# Mpdu1, Mannose-P-dolichol utilization defect 1 protein, Rattus norvegicus

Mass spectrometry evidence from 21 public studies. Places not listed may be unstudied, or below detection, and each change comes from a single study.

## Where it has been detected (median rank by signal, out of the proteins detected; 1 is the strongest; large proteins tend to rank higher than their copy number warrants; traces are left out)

primary hepatocytes; rank 1300 of 2200 (1 study)
liver; rank 1800 of 3700 (3 studies, 1600 to 2300)
cultured neuronal cells; rank 2400 of 6300 (1 study)
brain; rank 2300 of 5700 (2 studies, 1900 to 2700)
heart; rank 2200 of 4400 (3 studies, 1800 to 4600)
neurointermediate lobe of pituitary; rank 3100 of 7400 (2 studies, 2900 to 3400)
PC12 cells; rank 2300 of 3600 (1 study)
cerebral cortex; rank 2500 of 3900 (1 study)
right atrium; rank 3200 of 5700 (1 study)
hippocampus; rank 3900 of 8000 (3 studies, 2200 to 4300)
right ventricle; rank 3200 of 5300 (1 study)
left ventricle; rank 3200 of 5400 (1 study)
left atrium; rank 3400 of 5600 (1 study)
INS-1 cells; rank 3100 of 4600 (1 study)

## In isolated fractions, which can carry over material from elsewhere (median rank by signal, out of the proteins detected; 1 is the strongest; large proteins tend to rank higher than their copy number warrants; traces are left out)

brain, synaptic vesicles; rank 900 of 3200 (1 study)

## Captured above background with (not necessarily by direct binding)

streptavidin pull-downs of pacSph-labelled sphingolipid-protein complexes from Sgpl1-knockout rat Ins1E cells | UV crosslinking vs no UV, after pacSph labelling | 3x (n=4, technical repeats)